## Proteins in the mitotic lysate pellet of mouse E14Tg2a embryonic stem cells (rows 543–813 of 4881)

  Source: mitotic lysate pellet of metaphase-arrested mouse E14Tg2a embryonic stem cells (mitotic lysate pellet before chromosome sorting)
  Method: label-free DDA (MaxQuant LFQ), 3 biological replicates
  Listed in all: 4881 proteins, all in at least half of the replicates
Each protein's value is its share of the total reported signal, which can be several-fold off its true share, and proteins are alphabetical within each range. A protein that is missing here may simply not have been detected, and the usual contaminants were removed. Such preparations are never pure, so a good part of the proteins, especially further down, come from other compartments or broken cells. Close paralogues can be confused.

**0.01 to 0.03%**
Protein AATF (Aatf) [Q9JKX4]; Medium-chain specific acyl-CoA dehydrogenase, mitochondrial (Acadm) [P45952]; Actin-like protein 6A (Actl6a) [Q9Z2N8]; Actin-related protein 3 (Actr3) [Q99JY9]; Alcohol dehydrogenase class-3 (Adh5) [P28474]; ATPase family gene 2 protein homolog A (Afg2a) [Q3UMC0]; Activator of 90 kDa heat shock protein ATPase homolog 1 (Ahsa1) [Q8BK64]; Aminoacyl tRNA synthase complex-interacting multifunctional protein 1 (Aimp1) [P31230]; LIM domain-containing protein ajuba (Ajuba) [Q91XC0]; Adenylate kinase 2, mitochondrial (Ak2) [Q9WTP6]; A-kinase anchor protein 8 (Akap8) [Q9DBR0]; Anillin (Anln) [Q8K298].
Acidic leucine-rich nuclear phosphoprotein 32 family member E (Anp32e) [P97822]; Annexin A2 (Anxa2) [P07356]; Annexin A6 (Anxa6) [P14824]; AP-2 complex subunit beta (Ap2b1) [Q9DBG3]; Rho GDP-dissociation inhibitor 1 (Arhgdia) [Q99PT1]; AT-rich interactive domain-containing protein 1A (Arid1a) [A2BH40]; ATPase inhibitor, mitochondrial (Atp5if1) [O35143]; ATP synthase peripheral stalk subunit b, mitochondrial (Atp5pb) [Q9CQQ7]; ATP synthase peripheral stalk subunit d, mitochondrial (Atp5pd) [Q9DCX2]; ATP synthase peripheral stalk subunit OSCP, mitochondrial (Atp5po) [Q9DB20]; Ataxin-10 (Atxn10) [P28658]; Aurora kinase B (Aurkb) [O70126].
Bromodomain adjacent to zinc finger domain protein 1A (Baz1a) [O88379]; Ribosome biogenesis protein BRX1 homolog (Brix1) [Q9DCA5]; Transcription factor BTF3 (Btf3) [Q64152]; Bystin (Bysl) [O54825]; eIF5-mimic protein 2 (Bzw1) [Q9CQC6]; Calcyclin-binding protein (Cacybp) [Q9CXW3]; Adenylyl cyclase-associated protein 1 (Cap1) [P40124]; F-actin-capping protein subunit alpha-1 (Capza1) [P47753]; F-actin-capping protein subunit alpha-2 (Capza2) [P47754]; Catalase (Cat) [P24270]; Cell division cycle protein 20 homolog (Cdc20) [Q9JJ66]; Hsp90 co-chaperone Cdc37 (Cdc37) [Q61081].
Cell division control protein 42 homolog (Cdc42) [P60766]; Cyclin-dependent kinase 1 (Cdk1) [P11440]; CCAAT/enhancer-binding protein zeta (Cebpz) [P53569]; Centrosomal protein of 170 kDa (Cep170) [Q6A065]; Chromodomain-helicase-DNA-binding protein 8 (Chd8) [Q09XV5]; Calcium homeostasis endoplasmic reticulum protein (Cherp) [Q8CGZ0]; Anamorsin (Ciapin1) [Q8WTY4]; Cytoskeleton-associated protein 5 (Ckap5) [A2AGT5]; Cytosolic non-specific dipeptidase (Cndp2) [Q9D1A2]; CCR4-NOT transcription complex subunit 1 (Cnot1) [Q6ZQ08]; Collagen alpha-1(XVIII) chain (Col18a1) [P39061]; Coatomer subunit alpha (Copa) [Q8CIE6].
Cytochrome c oxidase subunit 4 isoform 1, mitochondrial (Cox4i1) [P19783]; Cytochrome c oxidase subunit 5A, mitochondrial (Cox5a) [P12787]; Cleavage and polyadenylation specificity factor subunit 2 (Cpsf2) [O35218]; Citrate synthase, mitochondrial (Cs) [Q9CZU6]; Cold shock domain-containing protein E1 (Csde1) [Q91W50]; C-terminal-binding protein 2 (Ctbp2) [P56546]; NADH-cytochrome b5 reductase 3 (Cyb5r3) [Q9DCN2]; Aspartate--tRNA ligase, cytoplasmic (Dars1) [Q922B2]; Dolichyl-diphosphooligosaccharide--protein glycosyltransferase 48 kDa subunit (Ddost) [O54734]; Probable ATP-dependent RNA helicase DDX46 (Ddx46) [Q569Z5]; Probable ATP-dependent RNA helicase DDX56 (Ddx56) [Q9D0R4]; DnaJ homolog subfamily C member 11 (Dnajc11) [Q5U458].
DnaJ homolog subfamily C member 7 (Dnajc7) [Q9QYI3]; DNA (cytosine-5)-methyltransferase 1 (Dnmt1) [P13864]; DNA (cytosine-5)-methyltransferase 3A (Dnmt3a) [O88508]; Developmental pluripotency-associated protein 4 (Dppa4) [Q8CCG4]; Destrin (Dstn) [Q9R0P5]; Probable rRNA-processing protein EBP2 (Ebna1bp2) [Q9D903]; Enhancer of mRNA-decapping protein 4 (Edc4) [Q3UJB9]; EH domain-containing protein 1 (Ehd1) [Q9WVK4]; Eukaryotic translation initiation factor 1 (Eif1/Eif1b) [P48024]; Eukaryotic translation initiation factor 1A, X-chromosomal (Eif1ax) [Q8BMJ3]; Eukaryotic translation initiation factor 2 subunit 1 (Eif2s1) [Q6ZWX6]; Eukaryotic translation initiation factor 2 subunit 3, X-linked (Eif2s3x) [Q9Z0N1].
Eukaryotic translation initiation factor 3 subunit D (Eif3d) [O70194]; Eukaryotic translation initiation factor 3 subunit G (Eif3g) [Q9Z1D1]; Eukaryotic translation initiation factor 3 subunit I (Eif3i) [Q9QZD9]; Eukaryotic initiation factor 4A-III (Eif4a3) [Q91VC3]; Eukaryotic translation initiation factor 4B (Eif4b) [Q8BGD9]; Eukaryotic translation initiation factor 4 gamma 2 (Eif4g2) [Q62448]; Eukaryotic translation initiation factor 5 (Eif5) [P59325]; Elongator complex protein 1 (Elp1) [Q7TT37]; Emerin (Emd) [O08579]; Electron transfer flavoprotein subunit alpha, mitochondrial (Etfa) [Q99LC5]; Ubiquitin-like FUBI-ribosomal protein eS30 fusion protein (Fau) [P62862]; Fumarate hydratase, mitochondrial (Fh) [P97807].
Fragile X messenger ribonucleoprotein 1 (Fmr1) [P35922]; Far upstream element-binding protein 1 (Fubp1) [Q91WJ8]; GRB2-associated-binding protein 1 (Gab1) [Q9QYY0]; Neutral alpha-glucosidase AB (Ganab) [Q8BHN3]; Glycine--tRNA ligase (Gars1) [Q9CZD3]; Transcriptional repressor p66 alpha (Gatad2a) [Q8CHY6]; Gem-associated protein 5 (Gemin5) [Q8BX17]; ATPase GET3 (Get3) [O54984]; Glycine dehydrogenase (decarboxylating), mitochondrial (Gldc) [Q91W43]; Lactoylglutathione lyase (Glo1) [Q9CPU0]; GMP synthase [glutamine-hydrolyzing] (Gmps) [Q3THK7]; Guanine nucleotide-binding protein G(I)/G(S)/G(T) subunit beta-1 (Gnb1) [P62874].
Nucleolar GTP-binding protein 2 (Gnl2) [Q99LH1]; Guanine nucleotide-binding protein-like 3-like protein (Gnl3l) [Q6PGG6]; Aspartate aminotransferase, cytoplasmic (Got1) [P05201]; GrpE protein homolog 1, mitochondrial (Grpel1) [Q99LP6]; Glutathione reductase, mitochondrial (Gsr) [P47791]; Trifunctional enzyme subunit alpha, mitochondrial (Hadha) [Q8BMS1]; Vigilin (Hdlbp) [Q8VDJ3]; Lymphocyte-specific helicase (Hells) [Q60848]; Adenosine 5'-monophosphoramidase HINT1 (Hint1) [P70349]; Heterogeneous nuclear ribonucleoprotein U-like protein 2 (Hnrnpul2) [Q00PI9]; Isocitrate dehydrogenase [NADP], mitochondrial (Idh2) [P54071]; Isocitrate dehydrogenase [NAD] subunit alpha, mitochondrial (Idh3a) [Q9D6R2].
Interleukin enhancer-binding factor 2 (Ilf2) [Q9CXY6]; Alpha-internexin (Ina) [P46660]; Inner centromere protein (Incenp) [Q9WU62]; Ras GTPase-activating-like protein IQGAP1 (Iqgap1) [Q9JKF1]; Integrin beta-1 (Itgb1) [P09055]; Protein Jade-1 (Jade1) [Q6ZPI0]; Protein Jumonji (Jarid2) [Q62315]; Histone acetyltransferase KAT7 (Kat7) [Q5SVQ0]; Far upstream element-binding protein 2 (Khsrp) [Q3U0V1]; Kinesin-like protein KIF11 (Kif11) [Q6P9P6]; KRR1 small subunit processome component homolog (Krr1) [Q8BGA5]; La-related protein 4 (Larp4) [Q8BWW4].
LIM and SH3 domain protein 1 (Lasp1) [Q61792]; DNA ligase 1 (Lig1) [P37913]; Protein lin-28 homolog A (Lin28a) [Q8K3Y3]; Prelamin-A/C (Lmna) [P48678]; Putative RNA-binding protein Luc7-like 2 (Luc7l2) [Q7TNC4]; Leucine zipper protein 1 (Luzp1) [Q8R4U7]; Protein MAK16 homolog (Mak16) [Q8BGS0]; Methionine--tRNA ligase, cytoplasmic (Mars1) [Q68FL6]; Methyl-CpG-binding domain protein 3 (Mbd3) [Q9Z2D8]; MAX gene-associated protein (Mga) [A2AWL7]; M-phase phosphoprotein 8 (Mphosph8) [Q3TYA6]; Myosin phosphatase Rho-interacting protein (Mprip) [P97434].
Cytochrome c oxidase subunit 2 (Mtco2) [P00405]; Monofunctional C1-tetrahydrofolate synthase, mitochondrial (Mthfd1l) [Q3V3R1]; Exosome RNA helicase MTR4 (Mtrex) [Q9CZU3]; Myelin expression factor 2 (Myef2) [Q8C854]; Myosin-14 (Myh14) [Q6URW6]; Unconventional myosin-VI (Myo6) [Q64331]; Nascent polypeptide-associated complex subunit alpha, muscle-specific form (Naca) [P70670]; Nucleus accumbens-associated protein 1 (Nacc1) [Q7TSZ8]; Condensin complex subunit 2 (Ncaph) [Q8C156]; Cytochrome c oxidase subunit NDUFA4 (Ndufa4) [Q62425]; MKI67 FHA domain-interacting nucleolar phosphoprotein (Nifk) [Q91VE6]; Nucleolar protein 10 (Nol10) [Q5RJG1].
Nucleolar protein 6 (Nol6) [Q8R5K4]; Polynucleotide 5'-hydroxyl-kinase NOL9 (Nol9) [Q3TZX8]; Nucleolar and coiled-body phosphoprotein 1 (Nolc1) [E9Q5C9]; Non-POU domain-containing octamer-binding protein (Nono) [Q99K48]; Puromycin-sensitive aminopeptidase (Npepps) [Q11011]; Histone-lysine N-methyltransferase, H3 lysine-36 specific (Nsd1) [O88491]; NSFL1 cofactor p47 (Nsfl1c) [Q9CZ44]; Nuclear ubiquitous casein and cyclin-dependent kinase substrate 1 (Nucks1) [Q80XU3]; Nuclear pore complex protein Nup107 (Nup107) [Q8BH74]; Nuclear pore complex protein Nup98-Nup96 (Nup98) [Q6PFD9]; 2-oxoglutarate dehydrogenase complex component E1 (Ogdh) [Q60597]; Obg-like ATPase 1 (Ola1) [Q9CZ30].
Origin recognition complex subunit 1 (Orc1) [Q9Z1N2]; Origin recognition complex subunit 3 (Orc3) [Q9JK30]; OTU domain-containing protein 4 (Otud4) [B2RRE7]; Polyadenylate-binding protein 2 (Pabpn1) [Q8CCS6]; Parkinson disease protein 7 homolog (Park7) [Q99LX0]; Poly [ADP-ribose] polymerase 2 (Parp2) [O88554]; Pyruvate dehydrogenase E1 component subunit alpha, somatic form, mitochondrial (Pdha1) [P35486]; PDZ domain-containing protein 4 (Pdzd4) [Q9QY39]; Phosphatidylethanolamine-binding protein 1 (Pebp1) [P70296]; Phosphoribosylformylglycinamidine synthase (Pfas) [Q5SUR0]; 6-phosphogluconate dehydrogenase, decarboxylating (Pgd) [Q9DCD0]; Prohibitin-2 (Phb2) [O35129].
D-3-phosphoglycerate dehydrogenase (Phgdh) [Q61753]; Presequence protease, mitochondrial (Pitrm1) [Q8K411]; Plakophilin-4 (Pkp4) [Q68FH0]; Serine/threonine-protein kinase PLK1 (Plk1) [Q07832]; Pinin (Pnn) [O35691]; DNA-directed RNA polymerase II subunit RPB1 (Polr2a) [P08775]; Peptidyl-prolyl cis-trans isomerase B (Ppib) [P24369]; Serine/threonine-protein phosphatase PP1-beta catalytic subunit (Ppp1cb) [P62141]; Protein phosphatase 1 regulatory subunit 12A (Ppp1r12a) [Q9DBR7]; Peroxiredoxin-2 (Prdx2) [Q61171]; Prolyl endopeptidase (Prep) [Q9QUR6]; Glucosidase 2 subunit beta (Prkcsh) [O08795].
U4/U6 small nuclear ribonucleoprotein Prp4 (Prpf4) [Q9DAW6]; Pre-mRNA-processing factor 6 (Prpf6) [Q91YR7]; Proteasome subunit alpha type-5 (Psma5) [Q9Z2U1]; Proteasome subunit alpha type-7 (Psma7/Psma8) [Q9Z2U0]; Proteasome subunit beta type-1 (Psmb1) [O09061]; 26S proteasome regulatory subunit 7 (Psmc2) [P46471]; 26S proteasome regulatory subunit 6B (Psmc4) [P54775]; 26S proteasome regulatory subunit 8 (Psmc5) [P62196]; 26S proteasome non-ATPase regulatory subunit 12 (Psmd12) [Q9D8W5]; 26S proteasome non-ATPase regulatory subunit 13 (Psmd13) [Q9WVJ2]; 26S proteasome non-ATPase regulatory subunit 3 (Psmd3) [P14685]; Periodic tryptophan protein 2 homolog (Pwp2) [Q8BU03].
Glutamine--tRNA ligase (Qars1) [Q8BML9]; Ras-related protein Rab-7a (Rab7a) [P51150]; mRNA export factor (Rae1) [Q8C570]; Ran GTPase-activating protein 1 (Rangap1) [P46061]; RNA-binding protein 25 (Rbm25) [B2RY56]; RNA-binding protein 8A (Rbm8a) [Q9CWZ3]; Regulator of chromosome condensation (Rcc1) [Q8VE37]; Reticulocalbin-2 (Rcn2) [Q8BP92]; Radixin (Rdx) [P26043]; Replication factor C subunit 1 (Rfc1) [P35601]; Replication factor C subunit 4 (Rfc4) [Q99J62]; RNA-binding protein with serine-rich domain 1 (Rnps1) [Q99M28].
Replication protein A 70 kDa DNA-binding subunit (Rpa1) [Q8VEE4]; Large ribosomal subunit protein eL32 (Rpl32) [P62911]; Large ribosomal subunit protein eL36 (Rpl36) [P47964]; Dolichyl-diphosphooligosaccharide--protein glycosyltransferase subunit 2 (Rpn2) [Q9DBG6]; Small ribosomal subunit protein uS14 (Rps29) [P62274]; Ribosomal protein S6 kinase alpha-1 (Rps6ka1) [P18653]; Ribosomal RNA processing protein 1 homolog A (Rrp1) [P56183]; U3 small nucleolar RNA-interacting protein 2 (Rrp9) [Q91WM3]; RNA transcription, translation and transport factor protein (RTRAF) [Q9CQE8]; Scaffold attachment factor B1 (Safb) [D3YXK2]; Histone deacetylase complex subunit SAP18 (Sap18) [O55128]; U4/U6.U5 tri-snRNP-associated protein 1 (Sart1) [Q9Z315].
Protein scribble homolog (Scrib) [Q80U72]; Splicing factor 3A subunit 1 (Sf3a1) [Q8K4Z5]; Splicing factor 3A subunit 3 (Sf3a3) [Q9D554]; Electrogenic aspartate/glutamate antiporter SLC25A13, mitochondrial (Slc25a13) [Q9QXX4]; Structural maintenance of chromosomes protein 1A (Smc1a) [Q9CU62]; U1 small nuclear ribonucleoprotein 70 kDa (Snrnp70) [Q62376]; Transcription factor SOX-2 (Sox2) [P48432]; SRSF protein kinase 1 (Srpk1) [O70551]; Serine/arginine-rich splicing factor 10 (Srsf10) [Q9R0U0]; Protein phosphatase Slingshot homolog 1 (Ssh1) [Q76I79]; Stathmin (Stmn1) [P54227]; Protein SGT1 homolog (Sugt1) [Q9CX34].
Small ubiquitin-related modifier 2 (Sumo2) [P61957]; Transaldolase (Taldo1) [Q93092]; Threonine--tRNA ligase 1, cytoplasmic (Tars1) [Q9D0R2]; Protein TASOR (Tasor) [Q69ZR9]; Transcription factor A, mitochondrial (Tfam) [P40630]; Transcription factor E3 (Tfe3) [Q64092]; Transportin-1 (Tnpo1) [Q8BFY9]; Mitochondrial import receptor subunit TOM70 (Tomm70) [Q9CZW5]; Targeting protein for Xklp2 (Tpx2) [A2APB8]; Transformer-2 protein homolog beta (Tra2b) [P62996]; Transcription intermediary factor 1-alpha (Trim24) [Q64127]; Tubulin alpha-4A chain (Tuba4a) [P68368].
Tubulin gamma-1 chain (Tubg1/Tubg2) [P83887]; U2 snRNP-associated SURP motif-containing protein (U2surp) [Q6NV83]; Ubiquitin-associated protein 2-like (Ubap2l) [Q80X50]; Ubiquitin-conjugating enzyme E2 D3 (Ube2d3/Ube2d2) [P61079]; Ubiquitin-conjugating enzyme E2 L3 (Ube2l3) [P68037]; E3 ubiquitin-protein ligase UBR5 (Ubr5) [Q80TP3]; Cytochrome b-c1 complex subunit 2, mitochondrial (Uqcrc2) [Q9DB77]; Ubiquitin carboxyl-terminal hydrolase 10 (Usp10) [P52479]; Ubiquitin carboxyl-terminal hydrolase 14 (Usp14) [Q9JMA1]; Ubiquitin carboxyl-terminal hydrolase 5 (Usp5) [P56399]; Ubiquitin carboxyl-terminal hydrolase 7 (Usp7) [Q6A4J8]; U3 small nucleolar RNA-associated protein 18 homolog (Utp18) [Q5SSI6].
Something about silencing protein 10 (Utp3) [Q9JI13]; Vesicle-associated membrane protein-associated protein A (Vapa) [Q9WV55]; Vinculin (Vcl) [Q64727]; Tryptophan--tRNA ligase, cytoplasmic (Wars1) [P32921]; WD repeat-containing protein 1 (Wdr1) [O88342]; WD repeat-containing protein 3 (Wdr3) [Q8BHB4]; WD repeat-containing protein 46 (Wdr46) [Q9Z0H1]; WD repeat-containing protein 74 (Wdr74) [Q8VCG3]; WD repeat-containing protein 75 (Wdr75) [Q3U821]; 5'-3' exoribonuclease 2 (Xrn2) [Q9DBR1]; Y-box-binding protein 3 (Ybx3) [Q9JKB3]; YTH domain-containing family protein 2 (Ythdf2) [Q91YT7].
14-3-3 protein beta/alpha (Ywhab) [Q9CQV8]; 14-3-3 protein eta (Ywhah) [P68510]; Zinc finger CCCH domain-containing protein 18 (Zc3h18) [Q0P678]; DBF4-type zinc finger-containing protein 2 homolog (Zdbf2) [Q5SS00]; Zinc finger protein 281 (Znf281) [Q99LI5]; Zinc finger protein 431 (Znf431) [E9QAG8]; Zinc finger protein 638 (Znf638) [Q61464].